## emp24/gp25L/p24 family protein (TGGT1_310750) in Toxoplasma gondii [S7W275]

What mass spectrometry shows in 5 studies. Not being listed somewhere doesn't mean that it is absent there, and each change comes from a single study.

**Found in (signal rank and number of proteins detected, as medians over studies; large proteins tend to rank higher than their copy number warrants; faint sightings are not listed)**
- tachyzoites | no. 420 of 4400 (3 studies, 270 to 440)
- cultured cells | no. 340 of 2600 (1 study)

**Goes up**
- cultured human cells; Toxoplasma gondii infection vs uninfected: quantified only in infected (n=6)